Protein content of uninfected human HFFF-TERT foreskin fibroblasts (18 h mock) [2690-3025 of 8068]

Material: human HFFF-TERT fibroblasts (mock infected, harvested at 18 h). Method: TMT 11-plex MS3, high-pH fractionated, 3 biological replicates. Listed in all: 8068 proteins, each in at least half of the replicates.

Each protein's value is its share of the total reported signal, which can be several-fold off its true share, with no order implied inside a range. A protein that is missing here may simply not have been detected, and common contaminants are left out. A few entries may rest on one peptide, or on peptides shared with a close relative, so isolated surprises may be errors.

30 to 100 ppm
gene	protein name
AASDHPPT	L-aminoadipate-semialdehyde dehydrogenase-phosphopantetheinyl transferase
AATF	Protein AATF
ABI1	Abl interactor 1
ACSL1	Long-chain-fatty-acid--CoA ligase 1
ACTL6A	Actin-like protein 6A
ACTR10	Actin-related protein 10
ALDH6A1	Methylmalonate-semialdehyde/malonate-semialdehyde dehydrogenase [acylating], mitochondrial
ALDOC	Fructose-bisphosphate aldolase C
ANKRD13A	Ankyrin repeat domain-containing protein 13A
ANKZF1	tRNA endonuclease ANKZF1
ANP32E	Acidic leucine-rich nuclear phosphoprotein 32 family member E
APOL2	Apolipoprotein L2
APOOL	MICOS complex subunit MIC27
ARID4B	AT-rich interactive domain-containing protein 4B
ARL3	ADP-ribosylation factor-like protein 3
ARL6IP5	PRA1 family protein 3
ARMC6	Armadillo repeat-containing protein 6
ARMC8	Armadillo repeat-containing protein 8
ASAP2	Arf-GAP with SH3 domain, ANK repeat and PH domain-containing protein 2
ASPSCR1	Tether containing UBX domain for GLUT4
ATF7IP	Activating transcription factor 7-interacting protein 1
ATOX1	Copper transport protein ATOX1
ATP5IF1	ATPase inhibitor, mitochondrial
B2M	Beta-2-microglobulin
BAX	Apoptosis regulator BAX
BAZ1A	Bromodomain adjacent to zinc finger domain protein 1A
BBX	HMG box transcription factor BBX
BCCIP	BRCA2 and CDKN1A-interacting protein
BCL9L	B-cell CLL/lymphoma 9-like protein
BLTP3B	Bridge-like lipid transfer protein family member 3B
BUD31	Protein BUD31 homolog
CALCOCO2	Calcium-binding and coiled-coil domain-containing protein 2
CAND2	Cullin-associated NEDD8-dissociated protein 2
CASC3	Protein CASC3
CD2BP2	CD2 antigen cytoplasmic tail-binding protein 2
CDC23	Cell division cycle protein 23 homolog
CDC42EP3	Cdc42 effector protein 3
CDC42EP4	Cdc42 effector protein 4
CDK2	Cyclin-dependent kinase 2
CEMIP	Cell migration-inducing and hyaluronan-binding protein
CEP170B	Centrosomal protein of 170 kDa protein B
CEP97	Centrosomal protein of 97 kDa
CERT1	Ceramide transfer protein
CHD8	Chromodomain-helicase-DNA-binding protein 8
CHMP3	Charged multivesicular body protein 3
CIAO1	Probable cytosolic iron-sulfur protein assembly protein CIAO1
CIZ1	Cip1-interacting zinc finger protein
CLPB	Mitochondrial disaggregase
CNOT10	CCR4-NOT transcription complex subunit 10
COL18A1	Collagen alpha-1(XVIII) chain
COL4A1	Collagen alpha-1(IV) chain
COX6B1	Cytochrome c oxidase subunit 6B1
COX6C	Cytochrome c oxidase subunit 6C
CRBN	Protein cereblon
CSTF1	Cleavage stimulation factor subunit 1
CTBP1	C-terminal-binding protein 1
CTPS2	CTP synthase 2
CTSC	Dipeptidyl peptidase 1
CWC27	Spliceosome-associated protein CWC27 homolog
CYC1	Cytochrome c1, heme protein, mitochondrial
CYP20A1	Cytochrome P450 20A1
DBT	Lipoamide acyltransferase component of branched-chain alpha-keto acid dehydrogenase complex, mitochondrial
DCAF13	DDB1- and CUL4-associated factor 13
DDT	D-dopachrome decarboxylase
DDX52	Probable ATP-dependent RNA helicase DDX52
DDX56	Probable ATP-dependent RNA helicase DDX56
DECR2	Peroxisomal 2,4-dienoyl-CoA reductase [(3E)-enoyl-CoA-producing]
DENND10	DENN domain-containing protein 10
DENND2B	DENN domain-containing protein 2B
DENND3	DENN domain-containing protein 3
DHCR7	7-dehydrocholesterol reductase
DHRS7	Dehydrogenase/reductase SDR family member 7
DIMT1	Dimethyladenosine transferase
DNAAF5	Dynein axonemal assembly factor 5
DNAJC1	DnaJ homolog subfamily C member 1
DNAJC2	DnaJ homolog subfamily C member 2
DNM1	Dynamin-1
DPCD	Protein DPCD
DPF2	Zinc finger protein ubi-d4
DPP4	Dipeptidyl peptidase 4
DRAP1	Dr1-associated corepressor
DVL2	Segment polarity protein dishevelled homolog DVL-2
ECM1	Extracellular matrix protein 1
EIF2B5	Translation initiation factor eIF2B subunit epsilon
ELOC	Elongin-C
ELP3	Elongator complex protein 3
EML2	Echinoderm microtubule-associated protein-like 2
ERCC3	General transcription and DNA repair factor IIH helicase/translocase subunit XPB
ESS2	Splicing factor ESS-2 homolog
EXOSC9	Exosome complex component RRP45
FADS1	Acyl-CoA (8-3)-desaturase
FADS2	Acyl-CoA 6-desaturase
FAHD1	Oxaloacetate tautomerase FAHD1, mitochondrial
FAM136A	Protein FAM136A
FAM91A1	Protein FAM91A1
FAU	Ubiquitin-like FUBI-ribosomal protein eS30 fusion protein
FDXR	NADPH:adrenodoxin oxidoreductase, mitochondrial
FKBP14	Peptidyl-prolyl cis-trans isomerase FKBP14
FMNL1	Formin-like protein 1
GALE	UDP-glucose 4-epimerase
GATAD2B	Transcriptional repressor p66-beta
GGA1	ADP-ribosylation factor-binding protein GGA1
GGH	Gamma-glutamyl hydrolase
GIT1	ARF GTPase-activating protein GIT1
GLE1	mRNA export factor GLE1
GLUL	Glutamine synthetase
GMDS	GDP-mannose 4,6 dehydratase
GMPPA	Mannose-1-phosphate guanylyltransferase regulatory subunit alpha
GNAQ	Guanine nucleotide-binding protein G(q) subunit alpha
GNE	Bifunctional UDP-N-acetylglucosamine 2-epimerase/N-acetylmannosamine kinase
GRHPR	Glyoxylate reductase/hydroxypyruvate reductase
GSDME	Gasdermin-E
GSK3A	Glycogen synthase kinase-3 alpha
GSK3B	Glycogen synthase kinase-3 beta
GTF3C5	General transcription factor 3C polypeptide 5
GTPBP1	GTP-binding protein 1
H1-4	Histone H1.4
HDAC1	Histone deacetylase 1
HEATR3	HEAT repeat-containing protein 3
HEATR5B	HEAT repeat-containing protein 5B
HEBP2	Heme-binding protein 2
HERC1	Probable E3 ubiquitin-protein ligase HERC1
HEXA	Beta-hexosaminidase subunit alpha
HMGCR	3-hydroxy-3-methylglutaryl-coenzyme A reductase
HMOX2	Heme oxygenase 2
HSPA14	Heat shock 70 kDa protein 14
IL6ST	Interleukin-6 receptor subunit beta
INCENP	Inner centromere protein
INTS3	Integrator complex subunit 3
INTS7	Integrator complex subunit 7
IRS1	Insulin receptor substrate 1
ITCH	E3 ubiquitin-protein ligase Itchy homolog
ITGBL1	Integrin beta-like protein 1
KIDINS220	Kinase D-interacting substrate of 220 kDa
KIF3A	Kinesin-like protein KIF3A
KIFC1	Kinesin-like protein KIFC1
KPNA4	Importin subunit alpha-3
KRI1	Protein KRI1 homolog
KYAT3	Kynurenine--oxoglutarate transaminase 3
LANCL1	Glutathione S-transferase LANCL1
LARP4	La-related protein 4
LARP6	La-related protein 6
LEO1	RNA polymerase-associated protein LEO1
LLGL1	Lethal(2) giant larvae protein homolog 1
LOX	Protein-lysine 6-oxidase
LPCAT2	Lysophosphatidylcholine acyltransferase 2
LRBA	Lipopolysaccharide-responsive and beige-like anchor protein
LSM14B	Protein LSM14 homolog B
LUM	Lumican
LZIC	Protein LZIC
MAB21L1	Putative nucleotidyltransferase MAB21L1
MACROH2A2	Core histone macro-H2A.2
MAP2K4	Dual specificity mitogen-activated protein kinase kinase 4
MARK2	Serine/threonine-protein kinase MARK2
MB21D2	Nucleotidyltransferase MB21D2
MBD1	Methyl-CpG-binding domain protein 1
MED1	Mediator of RNA polymerase II transcription subunit 1
MED15	Mediator of RNA polymerase II transcription subunit 15
METTL14	N(6)-adenosine-methyltransferase non-catalytic subunit METTL14
MGMT	Methylated-DNA--protein-cysteine methyltransferase
MKRN2	E3 ubiquitin-protein ligase makorin-2
MLH1	DNA mismatch repair protein Mlh1
MMS19	MMS19 nucleotide excision repair protein homolog
MORC2	ATPase MORC2
MPHOSPH6	M-phase phosphoprotein 6
MPI	Mannose-6-phosphate isomerase
MPP1	55 kDa erythrocyte membrane protein
MRPL11	Large ribosomal subunit protein uL11m
MRPL12	Large ribosomal subunit protein bL12m
MRPL24	Large ribosomal subunit protein uL24m
MRPL44	Large ribosomal subunit protein mL44
MRPL50	Large ribosomal subunit protein mL50
MRPS10	Small ribosomal subunit protein uS10m
MRPS5	Small ribosomal subunit protein uS5m
MSH3	DNA mismatch repair protein Msh3
MSRB3	Methionine-R-sulfoxide reductase B3
MTCH1	Mitochondrial carrier homolog 1
MTMR2	Phosphatidylinositol-3,5-bisphosphate 3-phosphatase MTMR2
MTPAP	Poly(A) RNA polymerase, mitochondrial
MTX2	Metaxin-2
MVK	Mevalonate kinase
NAA50	N-alpha-acetyltransferase 50
NCEH1	Neutral cholesterol ester hydrolase 1
NDUFA10	NADH dehydrogenase [ubiquinone] 1 alpha subcomplex subunit 10, mitochondrial
NDUFA7	NADH dehydrogenase [ubiquinone] 1 alpha subcomplex subunit 7
NDUFS2	NADH dehydrogenase [ubiquinone] iron-sulfur protein 2, mitochondrial
NDUFV2	NADH dehydrogenase [ubiquinone] flavoprotein 2, mitochondrial
NFS1	Cysteine desulfurase
NIPSNAP2	Protein NipSnap homolog 2
NOB1	RNA-binding protein NOB1
NOL10	Nucleolar protein 10
NOM1	Nucleolar MIF4G domain-containing protein 1
NRBP1	Nuclear receptor-binding protein
NRP2	Neuropilin-2
NTN4	Netrin-4
NUB1	NEDD8 ultimate buster 1
NUP85	Nuclear pore complex protein Nup85
NUSAP1	Nucleolar and spindle-associated protein 1
OCIAD1	OCIA domain-containing protein 1
OGFOD1	Prolyl 3-hydroxylase OGFOD1
OSBPL2	Oxysterol-binding protein-related protein 2
OSBPL6	Oxysterol-binding protein-related protein 6
OTULIN	Ubiquitin thioesterase otulin
P3H2	Prolyl 3-hydroxylase 2
PAK1	Serine/threonine-protein kinase PAK 1
PAK1IP1	p21-activated protein kinase-interacting protein 1
PATL1	Protein PAT1 homolog 1
PCYT1A	Choline-phosphate cytidylyltransferase A
PDE4DIP	Myomegalin
PDHX	Pyruvate dehydrogenase protein X component, mitochondrial
PDXK	Pyridoxal kinase
PELO	Protein pelota homolog
PGRMC2	Membrane-associated progesterone receptor component 2
PHF5A	PHD finger-like domain-containing protein 5A
PI4K2A	Phosphatidylinositol 4-kinase type 2-alpha
PIN1	Peptidyl-prolyl cis-trans isomerase NIMA-interacting 1
PKD2	Polycystin-2
PLPBP	Pyridoxal phosphate homeostasis protein
PMPCB	Mitochondrial-processing peptidase subunit beta
POLD2	DNA polymerase delta subunit 2
POM121	Nuclear envelope pore membrane protein POM 121
PPAN	Suppressor of SWI4 1 homolog
PPIE	Peptidyl-prolyl cis-trans isomerase E
PPP1R8	Nuclear inhibitor of protein phosphatase 1
PQBP1	Polyglutamine-binding protein 1
PRIM1	DNA primase small subunit
PRIM2	DNA primase large subunit
PRKAR2B	cAMP-dependent protein kinase type II-beta regulatory subunit
PRPS1	Ribose-phosphate pyrophosphokinase 1
PSMB10	Proteasome subunit beta type-10
PSMB6	Proteasome subunit beta type-6
PSME3IP1	PSME3-interacting protein
PTPRK	Receptor-type tyrosine-protein phosphatase kappa
PXK	PX domain-containing protein kinase-like protein
RAB23	Ras-related protein Rab-23
RAB32	Ras-related protein Rab-32
RABEP2	Rab GTPase-binding effector protein 2
RAD23A	UV excision repair protein RAD23 homolog A
RALGPS2	Ras-specific guanine nucleotide-releasing factor RalGPS2
RCOR3	REST corepressor 3
RELA	Transcription factor p65
RFC5	Replication factor C subunit 5
RHOA	Transforming protein RhoA
RHOB	Rho-related GTP-binding protein RhoB
RIMOC1	RAB7A-interacting MON1-CCZ1 complex subunit 1
RNASEL	2-5A-dependent ribonuclease
RNPS1	RNA-binding protein with serine-rich domain 1
RPLP1	Large ribosomal subunit protein P1
RPTOR	Regulatory-associated protein of mTOR
RRAGC	Ras-related GTP-binding protein C
RRM2	Ribonucleoside-diphosphate reductase subunit M2
RXRB	Retinoic acid receptor RXR-beta
SAMM50	Sorting and assembly machinery component 50 homolog
SBF1	Myotubularin-related protein 5
SCAMP1	Secretory carrier-associated membrane protein 1
SCPEP1	Retinoid-inducible serine carboxypeptidase
SEC61B	Protein transport protein Sec61 subunit beta
SF3B4	Splicing factor 3B subunit 4
SFXN1	Sideroflexin-1
SH3BP1	SH3 domain-binding protein 1
SIPA1L3	Signal-induced proliferation-associated 1-like protein 3
SLC12A6	Solute carrier family 12 member 6
SLC1A5	Neutral amino acid transporter B(0)
SLC25A13	Electrogenic aspartate/glutamate antiporter SLC25A13, mitochondrial
SLC25A20	Mitochondrial carnitine/acylcarnitine carrier protein
SLC25A22	Mitochondrial glutamate carrier 1
SLC4A7	Sodium bicarbonate cotransporter 3
SLFN11	Schlafen family member 11
SLIT3	Slit homolog 3 protein
SMARCAD1	SWI/SNF-related matrix-associated actin-dependent regulator of chromatin subfamily A containing DEAD/H box 1
SNX17	Sorting nexin-17
SOAT1	Sterol O-acyltransferase 1
SORBS2	Sorbin and SH3 domain-containing protein 2
SP1	Transcription factor Sp1
SPAG5	Sperm-associated antigen 5
SPAG7	Sperm-associated antigen 7
SQLE	Squalene monooxygenase
SRBD1	S1 RNA-binding domain-containing protein 1
SRFBP1	Serum response factor-binding protein 1
SRP19	Signal recognition particle 19 kDa protein
SRSF7	Serine/arginine-rich splicing factor 7
SSR4	Translocon-associated protein subunit delta
STOML2	Stomatin-like protein 2, mitochondrial
STX18	Syntaxin-18
SUMO3	Small ubiquitin-related modifier 3
TBC1D10B	TBC1 domain family member 10B
TBL1XR1	F-box-like/WD repeat-containing protein TBL1XR1
TEAD3	Transcriptional enhancer factor TEF-5
TECR	Very-long-chain enoyl-CoA reductase
TMEM109	Voltage-gated monoatomic cation channel TMEM109
TNIK	TRAF2 and NCK-interacting protein kinase
TOLLIP	Toll-interacting protein
TOX4	TOX high mobility group box family member 4
TPST2	Protein-tyrosine sulfotransferase 2
TRAPPC8	Trafficking protein particle complex subunit 8
TRIM21	E3 ubiquitin-protein ligase TRIM21
TRIM32	E3 ubiquitin-protein ligase TRIM32
TRMT6	tRNA (adenine(58)-N(1))-methyltransferase non-catalytic subunit TRM6
TSPO	Translocator protein
TSPYL5	Testis-specific Y-encoded-like protein 5
TTF2	Transcription termination factor 2
TUBG2	Tubulin gamma-2 chain
UBE2K	Ubiquitin-conjugating enzyme E2 K
UBE2Q1	Ubiquitin-conjugating enzyme E2 Q1
UBLCP1	Ubiquitin-like domain-containing CTD phosphatase 1
UBR7	Putative E3 ubiquitin-protein ligase UBR7
UBXN7	UBX domain-containing protein 7
UIMC1	BRCA1-A complex subunit RAP80
UPF3B	Regulator of nonsense transcripts 3B
UQCRB	Cytochrome b-c1 complex subunit 7
URB1	Nucleolar pre-ribosomal-associated protein 1
UROD	Uroporphyrinogen decarboxylase
USP19	Ubiquitin carboxyl-terminal hydrolase 19
USP39	Ubiquitin carboxyl-terminal hydrolase 39
USP53	Ubiquitin carboxyl-terminal hydrolase 53
UTP15	U3 small nucleolar RNA-associated protein 15 homolog
UTP25	U3 small nucleolar RNA-associated protein 25 homolog
VASN	Vasorin
VEZF1	Vascular endothelial zinc finger 1
VPS26B	Vacuolar protein sorting-associated protein 26B
VPS33B	Vacuolar protein sorting-associated protein 33B
VPS4A	Vacuolar protein sorting-associated protein 4A
VRK2	Serine/threonine-protein kinase VRK2
WASHC2C	WASH complex subunit 2C
WASL	Actin nucleation-promoting factor WASL
WDFY1	WD repeat and FYVE domain-containing protein 1
WDR36	WD repeat-containing protein 36
WDR47	WD repeat-containing protein 47
XRCC4	DNA repair protein XRCC4
YES1	Tyrosine-protein kinase Yes
ZFYVE1	Zinc finger FYVE domain-containing protein 1
ZMYM2	Zinc finger MYM-type protein 2
ZNF148	Zinc finger protein 148
ZNF207	BUB3-interacting and GLEBS motif-containing protein ZNF207
ZNF330	Zinc finger protein 330
ZNF512	Zinc finger protein 512